== Vps18, Vacuolar protein sorting-associated protein 18 homolog in Mus musculus ==

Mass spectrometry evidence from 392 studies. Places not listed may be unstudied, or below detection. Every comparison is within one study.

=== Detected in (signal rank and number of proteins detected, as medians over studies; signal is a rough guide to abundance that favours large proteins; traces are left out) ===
* lung adenocarcinoma cells	no. 460 of 5500 (1 study)
* blood myeloid cells	no. 860 of 6000 (1 study)
* N9 microglia	no. 1000 of 6300 (1 study)
* Hoxb8-derived neutrophils	no. 830 of 3900 (1 study)
* thalamus	no. 1400 of 8800 (1 study)
* bone marrow-derived macrophages (Mus musculus with Mycobacterium avium)	no. 700 of 2100 (1 study)
* cortical astrocytes	no. 1300 of 6500 (1 study)
* Hoxb8 progenitor cells	no. 1100 of 4800 (1 study)
* B16-F10 cells	no. 1500 of 7400 (1 study)
* B16 cells	no. 1400 of 5600 (1 study)
* spinal cord macrophages	no. 1700 of 8400 (1 study)
* IMG microglial cells	no. 1600 of 7700 (2 studies, 720 to 2500)
* preosteoclasts	no. 1400 of 5600 (1 study)
* mini-oocytes	no. 1500 of 6000 (1 study)
* neocortex	no. 1400 of 5100 (1 study)
* liver endothelial cells	no. 1300 of 4100 (1 study)
* liver sinusoidal endothelial cells	no. 1700 of 6500 (1 study)
* visceral adipose tissue	no. 2000 of 8700 (1 study)
* mast cells	no. 1700 of 6600 (1 study)
* RAW264.7 cells (Mus musculus with Streptococcus suis)	no. 1100 of 2800 (1 study)
* epididymal white adipose tissue	no. 1700 of 6200 (3 studies, 1000 to 2700)
* NSC-34 cells	no. 1700 of 6300 (1 study)
* bone marrow-derived macrophages	no. 1600 of 5100 (11 studies, middle half 970 to 2000)
* microglia	no. 1700 of 6000 (9 studies, middle half 1400 to 2500)
* alveolar macrophages	no. 1400 of 4000 (1 study)
* subcutaneous adipose tissue	no. 2100 of 8700 (1 study)
* fibroblasts	no. 2000 of 7900 (1 study)
* cultured microglia	no. 1900 of 7000 (1 study)
* cultured hippocampal neurons	no. 1500 of 4400 (1 study)
* reprogrammed hepatocytes	no. 1400 of 3800 (1 study)
* prefrontal cortex	no. 1800 of 5600 (4 studies, 1300 to 3000)
* nucleus pulposus	no. 1600 of 4300 (1 study)
* reticulocytes	no. 1200 of 2500 (1 study)
* Hoxb8-derived macrophages	no. 1800 of 5100 (2 studies, 1000 to 2600)
* astrocytes	no. 2100 of 6800 (2 studies)
* naive CD4+ T cells	no. 1600 of 4200 (2 studies, 1400 to 1800)
* immortalized macrophages	no. 1800 of 4900 (1 study)
* colon	no. 2200 of 7500 (3 studies, 1700 to 3500)
* podocytes	no. 2200 of 7400 (1 study)
* dorsal root ganglion	no. 2400 of 8800 (2 studies, 2200 to 2600)
* AML cells	no. 1900 of 5600 (1 study)
* kidney glomerulus	no. 2400 of 8800 (1 study)
* colon epithelial cells	no. 2200 of 7300 (2 studies, 1500 to 3000)
* forebrain	no. 2300 of 7600 (1 study)
* glomerulus	no. 2300 of 7200 (2 studies, 650 to 3900)
* B cells	no. 2200 of 6800 (2 studies)
* C2C12 cells	no. 2100 of 6100 (2 studies, 1900 to 2300)
* primary neurons	no. 2600 of 9200 (1 study)
* MutuDC cells	no. 2200 of 6400 (1 study)
* hypothalamus	no. 2200 of 6300 (5 studies, 1700 to 2300)
* brainstem	no. 2000 of 5000 (2 studies, 280 to 3600)
* RAW264.7 cells	no. 2000 of 5300 (3 studies, 2000 to 2500)
* cortical neurons (Mus musculus with West Nile virus)	no. 2000 of 4800 (1 study)
* spleen B cells	no. 2200 of 5900 (2 studies, 1900 to 2500)
* peritoneal macrophages	no. 2300 of 6800 (1 study)
* cerebral cortex	no. 2300 of 6600 (9 studies, middle half 1700 to 3200)
* heart left ventricle	no. 2100 of 5100 (2 studies, 1600 to 2600)
* activated CD4+ T cells	no. 2000 of 4600 (2 studies, 1400 to 2500)
* quadriceps muscle	no. 2000 of 4700 (2 studies)
* immortalized bone marrow-derived macrophages	no. 2100 of 4800 (4 studies, 1600 to 2200)
* cortical neurons	no. 2300 of 5800 (6 studies, 1800 to 3100)
* activated B cells	no. 2600 of 7800 (2 studies, 2300 to 3000)
* splenic red pulp macrophages	no. 2400 of 6400 (1 study)
* glomeruli	no. 3000 of 9700 (1 study)
* mixed forebrain culture	no. 1800 of 3300 (1 study)
* soleus muscle	no. 2200 of 5000 (3 studies, 1000 to 3500)
* neural retina	no. 2500 of 6200 (2 studies, 2300 to 2600)
* Neuro-2a cells	no. 2700 of 7200 (2 studies, 950 to 4400)
* hippocampus	no. 2200 of 4900 (25 studies, middle half 1700 to 2900)
* brain	no. 2400 of 5700 (36 studies, middle half 1700 to 2800)
* dentate gyrus	no. 2200 of 4700 (1 study)
* BV-2 cells	no. 2600 of 6200 (3 studies, 2500 to 3200)
* embryonic fibroblasts	no. 2700 of 6800 (13 studies, middle half 1700 to 4000)
* full-grown oocytes	no. 2100 of 4200 (1 study)
* macrophages	no. 2400 of 5500 (2 studies, 2400 to 2500)
* nucleus accumbens	no. 2400 of 5400 (1 study)
* spinal cord	no. 2400 of 5300 (2 studies, 1600 to 3300)
* spleen	no. 2800 of 7000 (10 studies, middle half 2400 to 4000)
* sciatic nerve	no. 2800 of 6700 (4 studies, 1700 to 4600)
* spinal cord stem cell cultures	no. 2400 of 4900 (1 study)
* ML-1 cells	no. 2900 of 7000 (1 study)
* Paneth cells (Mus musculus with Salmonella enterica)	no. 2300 of 4600 (1 study)
* gonadal white adipocytes	no. 3000 of 7600 (1 study)
* lymph node T cells	no. 2900 of 7000 (1 study)
* Paneth cells	no. 2400 of 4600 (1 study)
* embryo head	no. 3000 of 7400 (1 study)
* cortico-hippocampal neurons	no. 2200 of 3800 (1 study)
* diaphragm	no. 2800 of 6100 (1 study)
* corpus callosum	no. 2600 of 5100 (2 studies, 2200 to 2900)
* ventral tegmental area	no. 2100 of 3200 (1 study)
* posterior presomitic mesoderm	no. 3100 of 7400 (1 study)
* marginal zone B cells	no. 2600 of 4900 (1 study)
* splenic marginal zone B cells	no. 2600 of 4900 (1 study)
* E0771 cells	no. 2900 of 6000 (1 study)
* retina	no. 2900 of 6100 (5 studies, 1200 to 3800)
* cancer-associated fibroblasts	no. 2800 of 5500 (1 study)
* bone marrow	no. 3300 of 7600 (2 studies, 2900 to 3700)
* subcutaneous white adipose tissue	no. 2900 of 6100 (3 studies, 2400 to 3200)
* muscle	no. 2200 of 3500 (1 study)
* liver	no. 2900 of 5900 (42 studies, middle half 2500 to 3600)
* forebrain excitatory neurons	no. 2600 of 4700 (1 study)
* iKras PDAC cells	no. 2700 of 5100 (1 study)
* intestinal epithelial cells	no. 3200 of 7300 (1 study)
* hippocampal neurons	no. 3300 of 7300 (2 studies, 2500 to 4000)
* cortex	no. 2500 of 4200 (1 study)
* olfactory bulb	no. 2300 of 3600 (3 studies, 1800 to 3800)
* striatum	no. 3000 of 6100 (6 studies, 1400 to 3700)
* somites	no. 3300 of 7500 (1 study)
* cardiomyocytes	no. 2900 of 5800 (2 studies, 2700 to 3200)
* ovary	no. 3200 of 6900 (2 studies, 3100 to 3300)
* spermatogonia	no. 3000 of 5900 (2 studies, 1900 to 4100)
* Th17 cells	no. 3000 of 6000 (1 study)
* liver-recruited macrophages	no. 2600 of 4600 (1 study)
* blood progenitor cells	no. 3500 of 8300 (1 study)
* right ventricle	no. 2800 of 4900 (1 study)
* testis	no. 3200 of 6600 (6 studies, 1800 to 4500)
* anterior presomitic mesoderm	no. 3400 of 7500 (1 study)
* CD4+ T cells	no. 3300 of 7100 (5 studies, 2200 to 5300)
* J774A.1 cells	no. 3000 of 5900 (1 study)
* kidney	no. 3000 of 5800 (18 studies, middle half 2400 to 3600)
* mIMCD3 cells	no. 2900 of 5400 (1 study)
* aorta	no. 2800 of 4800 (1 study)
* bone marrow neutrophils	no. 2600 of 4200 (1 study)
* lung neutrophils	no. 2500 of 4000 (2 studies, 2400 to 2600)
* gonadal adipose tissue	no. 3200 of 6400 (1 study)
* hepatoma cells	no. 3700 of 8600 (1 study)
* kidney tubules	no. 3100 of 6100 (2 studies, 3000 to 3200)
* BMA3.1A7 cells	no. 3000 of 5500 (1 study)
* embryonic stem cells	no. 3200 of 6400 (7 studies, 1400 to 4800)
* colon epithelium (Mus musculus with Citrobacter rodentium)	no. 3200 of 6300 (1 study)
* pluripotent stem cells	no. 3400 of 7000 (1 study)
* cortical cultures (Mus musculus with Human alphaherpesvirus 1)	no. 2600 of 4100 (1 study)
* lung fibroblasts	no. 3400 of 7100 (1 study)
* sublingual gland	no. 2500 of 3900 (1 study)
* inhibitory forebrain neurons	no. 2500 of 3800 (1 study)
* lung	no. 3300 of 6500 (12 studies, middle half 2600 to 3500)
* NIH-3T3 cells	no. 3400 of 6800 (2 studies, 3000 to 3800)
* heart	no. 3200 of 6200 (4 studies, 2500 to 4700)
* cortical cultures	no. 2700 of 4200 (1 study)
* left ventricle	no. 2900 of 5100 (2 studies, 2700 to 3200)
* small cell lung cancer cells	no. 3100 of 5700 (1 study)
* Ba/F3 cells	no. 3000 of 5300 (2 studies, 3000 to 3100)
* ileum	no. 3200 of 6100 (1 study)
* bEnd.3 cells	no. 3000 of 5300 (2 studies, 2800 to 3200)
* submandibular gland	no. 2600 of 3900 (1 study)
* distal colon	no. 3200 of 6000 (1 study)
* lung tumor	no. 3100 of 5500 (1 study)
* proximal colon	no. 3300 of 5900 (1 study)
* brown adipose tissue	no. 2900 of 4700 (5 studies, 1800 to 3800)
* cerebellum	no. 3400 of 6300 (6 studies, 1600 to 3900)
* glomerular endothelial cells	no. 2700 of 4000 (1 study)
* paw skin	no. 3600 of 6900 (2 studies, 3300 to 3800)
* pericytes	no. 3100 of 5000 (1 study)
* midbrain	no. 3100 of 5100 (1 study)
* cardiac outflow tract	no. 3400 of 6200 (1 study)
* thoracic aorta	no. 3900 of 7900 (1 study)
* natural killer cells	no. 2900 of 4600 (2 studies, 2900 to 3000)
* pancreatic islets	no. 4000 of 8400 (3 studies, 3400 to 4300)
* large intestine	no. 3700 of 7300 (1 study)
* pancreatic cancer cells	no. 3700 of 7100 (1 study)
* bone marrow inflammatory monocytes	no. 3600 of 6700 (1 study)
* brain endothelial cells	no. 3800 of 7200 (1 study)
* hepatocytes	no. 3900 of 7700 (2 studies)
* peritoneal exudate cells	no. 3100 of 4700 (1 study)
* intestine	no. 4000 of 7600 (3 studies, 2300 to 4900)
* Hepa 1-6 cells	no. 4000 of 7800 (1 study)
* stomach	no. 4000 of 7700 (3 studies, 3600 to 4700)
* T cells	no. 3800 of 6800 (2 studies, 3400 to 4100)
* skin fibroblasts	no. 3400 of 5400 (1 study)
* adipose tissue	no. 3700 of 6500 (1 study)
* peritoneal mast cells	no. 3200 of 4700 (1 study)
* pancreatic cancer organoids	no. 3300 of 5100 (1 study)
* calvarial osteoblasts	no. 3200 of 4800 (1 study)
* frontal cortex	no. 3400 of 5400 (2 studies, 2900 to 4000)
* spermatocytes	no. 3900 of 7000 (1 study)
* MEF cells	no. 3400 of 5100 (1 study)
* pancreas	no. 4100 of 7400 (2 studies, 3800 to 4400)
* embryonic cerebral cortex	no. 3700 of 6200 (2 studies)
* MH22a cells	no. 3800 of 6300 (1 study)
* CD8+ T cells	no. 3900 of 6800 (9 studies, middle half 3300 to 4500)
* pancreatic epithelial cells	no. 3500 of 5400 (1 study)
* muscle stem cells	no. 4000 of 6900 (1 study)
* γδT17 cells	no. 3800 of 6100 (1 study)
* tenocytes	no. 3900 of 6200 (1 study)
* cytotoxic T cells	no. 4000 of 6700 (4 studies, 3400 to 4100)
* thymus	no. 4400 of 7900 (2 studies, 4000 to 4900)
* Th2 cells	no. 4300 of 7100 (1 study)
* LLC cells	no. 3800 of 5500 (1 study)
* small intestine	no. 4300 of 6900 (1 study)
* hematopoietic progenitor cells	no. 4300 of 6600 (1 study)
* jejunum	no. 4900 of 7600 (2 studies, 3800 to 6000)
* round spermatids	no. 4800 of 7000 (1 study)
* MIN6 cells	no. 5800 of 8300 (1 study)

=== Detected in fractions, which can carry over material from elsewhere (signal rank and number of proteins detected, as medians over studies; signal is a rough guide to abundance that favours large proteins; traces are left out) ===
* brain and spinal cord, myelin	no. 240 of 4400 (1 study)
* brain microvessels, microvascular fragments	no. 380 of 9100 (1 study)
* bone marrow-derived dendritic cells, phagosomes	no. 340 of 2300 (1 study)
* embryonic stem cells, chromatin	no. 1100 of 7900 (1 study)
* spinal cord, insoluble fraction	no. 870 of 3800 (1 study)
* cerebral cortex, synaptosomes	no. 1300 of 8100 (1 study)
* cerebral cortex, cytosol	no. 1300 of 8200 (1 study)
* hippocampus, synaptosomes	no. 1400 of 8100 (1 study)
* frontal cortex, synaptosomes	no. 880 of 3100 (1 study)
* hippocampus, cytosol	no. 1500 of 7800 (1 study)
* inferior colliculus, synaptosome-enriched P2 fraction	no. 1200 of 4700 (1 study)
* brain, membranes	no. 1100 of 4000 (2 studies, 1000 to 1200)
* MH-S cells, extracellular vesicles	no. 1200 of 4300 (1 study)
* cerebral cortex, synaptoneurosomes	no. 1700 of 8600 (1 study)
* heart left ventricle, soluble fraction	no. 1500 of 5500 (1 study)
* mesothelial cells, membranes	no. 1600 of 6000 (1 study)
* gonadal white adipocytes, culture medium	no. 1700 of 6900 (1 study)
* small intestinal epithelial cells, membranes	no. 1800 of 6400 (1 study)

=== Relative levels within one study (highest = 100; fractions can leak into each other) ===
* cultured microglia 100, BV-2 cells 65, microglia 40
* brain 100, lung 86, spleen 80, bone marrow 79, down to small intestine 35
* dorsal spinal cord 100, dorsal root ganglion 91, sciatic nerve 49, paw skin 44
* fractions of neural stem cells: cytosol 100, whole 76, nucleus 33

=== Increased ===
* 8 weeks high-fat diet vs 8 weeks regular chow, in epididymal visceral white adipose tissue of mice: quantified only in HFD 8 wk (n=5)
* 4 weeks high-fat diet then 4 weeks chow vs 8 weeks regular chow, in epididymal visceral white adipose tissue of mice: quantified only in HFD then chow (n=5)
* 96 h vs 0 h, in mouse embryonic stem cell-derived gastruloids: 1.5x (n=3)
* day 4 neutrophils vs day 0 progenitors, control cells, in neutrophils differentiated from mouse Hoxb8 cells for 4 days vs mouse Hoxb8 cell-derived progenitors, before differentiation: 1.6x (n=3)
* liver-specific Lonp1 knockout vs wild type, in liver of mice: 1.5x (n=3)
* hepatocyte-specific Atg7 knockout vs control, in cytoplasmic fraction of livers from 3-month-old C57BL/6 mice: 2.4x
* 32 °C vs 37 °C, both in 350 mOsm/l medium, in quiescent primary lung fibroblasts from mice, grown to confluence in culture: 1.4x (n=2)
* 4F mini-oocytes (day 21) vs in vivo fully grown oocytes, in oocyte-like cells (mini-oocytes) induced in culture from mouse embryonic stem cells vs fully grown oocytes collected from ovaries of mice: 2.6x (n=3)
* 8F mini-oocytes (day 21) vs in vivo fully grown oocytes, in oocyte-like cells (mini-oocytes) induced in culture from mouse embryonic stem cells vs fully grown oocytes collected from ovaries of mice: 3.1x (n=3)
* young plasma sEV injection vs PBS injection, in testis of 21-month-old male C57BL/6J mice: 1.7x (n=4)
* high-fat diet vs control diet, in visceral white adipose tissue of adult male C57BL/6 mice: 1.5x (n=6)
* high-fat diet in low responders vs control diet, in visceral white adipose tissue of adult male C57BL/6 mice: 1.5x (n=6)

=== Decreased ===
* LPS and IL-4 (24 h) vs naive, in CD19+ B cells sorted from lymph nodes of adult C57BL/6 mice: 1.6x (n=3)
* anti-CD40 + IL-4 (40 h) vs naive, in B cells purified from lymph nodes of adult C57BL/6 mice: 1.7x (n=3)
* anti-IgM (40 h) vs naive, in B cells purified from lymph nodes of adult C57BL/6 mice: 1.8x (n=3)
* anti-IgM + anti-CD40 (40 h) vs naive, in B cells purified from lymph nodes of adult C57BL/6 mice: 2x (n=3)
* anti-IgM + anti-CD40 + IL-4 (40 h) vs naive, in B cells purified from lymph nodes of adult C57BL/6 mice: 1.9x (n=3)
* anti-IgM + IL-4 (40 h) vs naive, in B cells purified from lymph nodes of adult C57BL/6 mice: 1.8x (n=3)
* wild-type C. rodentium-attached cells (6 dpi) vs uninfected, in EpCAM+ colonic epithelial cells sorted from distal colon of C57BL/6 mice: 1.4x (n=3)
* CRM12 C. rodentium-attached cells (6 dpi) vs uninfected, in EpCAM+ colonic epithelial cells sorted from distal colon of C57BL/6 mice: 1.3x (n=3)
* round spermatids vs late diplotene spermatocytes, in sorted male germ cells from mouse testis: 1.5x (n=3)

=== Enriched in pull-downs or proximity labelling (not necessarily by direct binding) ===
* LysoTag lysosome IP vs mock IP, in anti-HA pull-downs from homozygous VPS35 D620N knock-in mouse embryonic fibroblasts: 6.1x (n=6)

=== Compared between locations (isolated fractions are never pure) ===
* brain capillary fraction vs whole brain lysate, in Mus musculus: 1.6x lower (n=4)
* kidney vs brain, in Mus musculus: 1.6x lower (n=2)
* kidney vs brain, in Mus musculus: 1.4x lower (n=2)
* liver vs brain, in Mus musculus: 1.4x lower (n=2)
* nucleus vs cytosol, in mouse neural stem cells: 3.1x lower (n=4)